## Proteins co-purifying with FLAG-tagged TMEM106B K3A/K14A from human HEK293T cells

HEK293T cells were transiently transfected with 3xFLAG-tagged TMEM106B carrying lysine-to-alanine substitutions at positions 3 and 14. These lysines in the cytosolic N-terminus are where the E3 ligase TRIM2 ubiquitinates the protein. Anti-FLAG pull-downs were compared with negative-control pull-downs.

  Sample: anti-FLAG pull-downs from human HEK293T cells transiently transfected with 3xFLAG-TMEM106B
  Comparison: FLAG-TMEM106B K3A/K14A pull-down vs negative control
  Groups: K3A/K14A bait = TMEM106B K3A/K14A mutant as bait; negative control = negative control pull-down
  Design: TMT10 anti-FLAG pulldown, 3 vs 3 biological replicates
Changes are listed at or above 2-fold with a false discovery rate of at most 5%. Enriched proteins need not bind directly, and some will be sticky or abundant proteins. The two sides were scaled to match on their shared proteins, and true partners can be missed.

Of 1292 proteins tested, 29 were enriched.

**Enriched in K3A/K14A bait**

| symbol | protein name | fold change | q |
| --- | --- | --- | --- |
| ABCB1 | ATP-dependent translocase ABCB1 | 4.2x | 0.01 |
| PTK7 | Inactive tyrosine-protein kinase 7 | 4.1x | 0.005 |
| P4HB | Protein disulfide-isomerase | 3.8x | 0.001 |
| NOTCH2 | Neurogenic locus notch homolog protein 2 | 3.5x | 0.004 |
| WWP2 | NEDD4-like E3 ubiquitin-protein ligase WWP2 | 3.2x | 0.01 |
| ITM2C | Integral membrane protein 2C | 3.2x | 0.007 |
| RRAS2 | Ras-related protein R-Ras2 | 3.2x | 0.02 |
| HLA-A | HLA class I histocompatibility antigen, A alpha chain | 3.1x | 0.003 |
| DSG2 | Desmoglein-2 | 2.8x | 0.01 |
| MFAP3 | Microfibril-associated glycoprotein 3 | 2.7x | 0.005 |
| DSC2 | Desmocollin-2 | 2.7x | 0.01 |
| IFNGR1 | Interferon gamma receptor 1 | 2.7x | 0.01 |
| CPD | Carboxypeptidase D | 2.6x | 0.007 |
| TFRC | Transferrin receptor protein 1 | 2.6x | 0.005 |
| CERK | Ceramide kinase | 2.6x | 0.01 |
| GNAS | Guanine nucleotide-binding protein G(s) subunit alpha isoforms XLas | 2.6x | 0.002 |
| IRS4 | Insulin receptor substrate 4 | 2.5x | 0.001 |
| ITM2B | Integral membrane protein 2B | 2.3x | 0.04 |
| WDR6 | tRNA (34-2'-O)-methyltransferase regulator WDR6 | 2.2x | 0.04 |
| GNB1 | Guanine nucleotide-binding protein G(I)/G(S)/G(T) subunit beta-1 | 2.2x | 0.04 |
| CSNK1E | Casein kinase I isoform epsilon | 2.2x | 0.01 |
| EHD4 | EH domain-containing protein 4 | 2.2x | 0.03 |
| ITCH | E3 ubiquitin-protein ligase Itchy homolog | 2.2x | 0.005 |
| YES1 | Tyrosine-protein kinase Yes | 2.1x | 0.01 |
| NPM1 | Nucleophosmin | 2.1x | 0.01 |
| TMEM106B | Transmembrane protein 106B | 2.1x | 0.03 |
| CSNK1G1 | Casein kinase I isoform gamma-1 | 2.1x | 0.02 |
| GNAI3 | Guanine nucleotide-binding protein G(i) subunit alpha-3 | 2.1x | 0.008 |
| IGF2R | Cation-independent mannose-6-phosphate receptor | 2x | 0.01 |

The mutant co-purifies with much the same set of proteins as the wild-type bait. These include PTK7, ABCB1, NOTCH2, TFRC, ITM2B/ITM2C, desmosomal cadherins and the E3 ligases WWP2 and ITCH. This suggests that the two ubiquitination sites are not needed for these associations.